**Epha4 – receptor protein-tyrosine kinase, Rattus norvegicus**

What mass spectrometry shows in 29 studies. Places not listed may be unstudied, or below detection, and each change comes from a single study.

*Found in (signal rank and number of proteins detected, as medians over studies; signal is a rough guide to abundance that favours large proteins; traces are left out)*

- cerebrospinal fluid | rank 320 of 730 (2 studies, 210 to 420)
- left atrium | rank 1400 of 5600 (1 study)
- hippocampus | rank 1300 of 4400 (9 studies, middle half 790 to 1600)
- neocortex | rank 1100 of 3300 (1 study)
- frontal cortex | rank 1500 of 5800 (2 studies, 1300 to 1700)
- medial prefrontal cortex | rank 1400 of 4500 (1 study)
- right atrium | rank 1800 of 5700 (1 study)
- cerebral cortex | rank 1500 of 3900 (1 study)
- nucleus accumbens | rank 1900 of 5900 (2 studies, 1400 to 2500)
- brain | rank 1600 of 3300 (3 studies, 1200 to 3300)
- medial amygdala | rank 1900 of 4500 (1 study)
- neurointermediate lobe of pituitary | rank 2600 of 7400 (2 studies, 2200 to 2900)
- primitive heart tube | rank 2800 of 7100 (1 study)
- heart primordium | rank 3000 of 7200 (1 study)
- bone marrow mesenchymal stromal cells | rank 3200 of 7300 (1 study)

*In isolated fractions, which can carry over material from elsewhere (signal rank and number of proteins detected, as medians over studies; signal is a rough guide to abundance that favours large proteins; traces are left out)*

- hippocampus, synaptoneurosomes | rank 330 of 3800 (1 study)
- frontal cortex, synaptosomes | rank 970 of 6700 (1 study)
- hippocampus, synaptosomes | rank 640 of 2100 (1 study)
- brain, synaptic vesicles | rank 880 of 3200 (1 study)

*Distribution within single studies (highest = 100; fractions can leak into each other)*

- left atrium 100, right atrium 65, right ventricle 3, left ventricle 2

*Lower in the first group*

- hippocampus of 8.5-month-old male rats; NHE6 knockout vs wild type: 1.4-fold (n=7)
- membrane-enriched fraction of rat L6 myoblast cell line differentiated into myotubes; 1 day of differentiation vs undifferentiated myoblasts: 1.3-fold (n=3)
- membrane-enriched fraction of rat L6 myoblast cell line differentiated into myotubes; 3 days of differentiation vs undifferentiated myoblasts: 1.4-fold (n=3)
- membrane-enriched fraction of rat L6 myoblast cell line differentiated into myotubes; 7-day myotubes vs undifferentiated myoblasts: 1.3-fold (n=3)

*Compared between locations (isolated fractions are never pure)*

- Rattus norvegicus brain; synaptic vesicle fraction vs synaptosome fraction: 1.6-fold higher (n=3)
- heart tissue of rats; left atrium vs left ventricle: 60-fold higher (n=3)
- heart tissue of rats; right atrium vs right ventricle: 21-fold higher (n=3)